# ECH1 – Uncharacterized protein, Gallus gallus

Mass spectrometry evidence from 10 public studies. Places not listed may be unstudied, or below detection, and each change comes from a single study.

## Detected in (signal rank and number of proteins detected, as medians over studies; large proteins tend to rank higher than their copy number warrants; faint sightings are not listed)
- liver; no. 150 of 3300 (2 studies, 82 to 220)
- skeletal muscle; no. 550 of 1000 (1 study)
- DT40 cells; no. 1400 of 5100 (2 studies, 1400 to 1500)
- midbrain; no. 1600 of 5800 (1 study)
- embryonic fibroblasts; no. 1100 of 2300 (1 study)
- chondrogenic micromass culture; no. 2000 of 5900 (1 study)
- brain; no. 2500 of 6300 (1 study)
- bursa of Fabricius (Gallus gallus with Reticuloendotheliosis virus); no. 2400 of 5600 (1 study)

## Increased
- chondrogenic micromass cultures from chicken embryonic limb bud chondroprogenitor cells; day 15 vs day 1 of chondrogenic culture: 2.1× (n=3)
- chondrogenic micromass cultures from chicken embryonic limb bud chondroprogenitor cells; day 6 vs day 1 of chondrogenic culture: 2× (n=3)

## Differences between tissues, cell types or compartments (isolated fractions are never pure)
- Gallus gallus embryo cells; migrasomes (trypsin) vs cell body: 2.5× higher (n=2)